C4BPA, C4bp alpha-chain, Cavia porcellus [Q99JA1]

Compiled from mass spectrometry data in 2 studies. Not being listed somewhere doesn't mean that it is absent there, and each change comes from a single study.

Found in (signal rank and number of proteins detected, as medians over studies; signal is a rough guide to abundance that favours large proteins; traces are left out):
- sclera [#1900 of 6100 (1 study)]
- choroid [#2300 of 6700 (1 study)]

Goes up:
- left ventricle free wall of guinea pig hearts; aortic constriction plus isoproterenol heart failure vs sham control: 1.7x (n=4)